# Negative-mode metabolite profile of untreated human MDS-L myelodysplastic syndrome cells

MDS-L is a human cell line derived from high-risk myelodysplastic syndrome, a clonal disorder of blood stem and progenitor cells. Cells were grown for 24 h with the vehicle DMSO, then washed, and small polar metabolites were extracted in cold methanol, acetonitrile and water. They were measured by reversed-phase LC-MS in negative ion mode, which favours acids, phosphates and nucleotides.

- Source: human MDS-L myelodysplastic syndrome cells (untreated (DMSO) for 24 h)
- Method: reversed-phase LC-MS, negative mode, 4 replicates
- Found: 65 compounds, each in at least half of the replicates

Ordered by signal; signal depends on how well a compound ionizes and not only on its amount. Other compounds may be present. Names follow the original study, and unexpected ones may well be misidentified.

- Pyrophosphate
- FA 16:0
- FA 18:0
- Glycerol 3-phosphate
- Malic acid
- FA 8:0
- FA 10:0
- FA 18:1
- FA 14:0
- Lactic acid
- FA 12:0
- 2-Hydroxyglutaric acid
- ATP
- Glucose
- Pantothenic acid
- UDP
- UTP
- FA 16:1
- Glutathione disulfide
- Allantoic acid
- Glyceraldehyde 3-phosphate or Dihydroxyacetone phosphate
- Phosphoethanolamine
- Glutathione
- 2-Phosphoglyceric acid or 3-Phosphoglyceric acid
- UDP-N-acetylglucosamine
- AMP
- Fumaric acid
- FA 7:0
- FA 20:4
- GTP
- FA 22:6
- Succinic acid
- GDP
- ADP
- FA 22:5
- Hexose phosphate
- FA 14:1
- CDP
- Hypoxanthine
- Sugar alcohol
- FA 18:2
- 2-Oxoglutaric acid
- CTP
- Fructose 1,6-bisphosphate
- FA 6:0
- Taurine
- trans-4-Hydroxyproline
- Methionine
- Arabitol or Xylitol or Ribitol
- Dimethylglycine
- CMP-N-acetylneuraminic acid
- Adenine
- 5'-Phosphoribosyl-N-formylglycinamide
- FA 20:3
- Ascorbic acid
- FA 20:5
- Sphinganine 1-phosphate
- Dehydroascorbic acid
- 2-Aminomuconic acid
- Pyruvic acid
- FA 5:0
- S1P
- Inosine
- Phosphocreatine
- NADP+

Pyrophosphate gives the strongest signal, followed by saturated fatty acids such as palmitate and stearate. Signal strength depends on how readily each compound ionizes, so ranks across chemical classes are not a guide to concentration.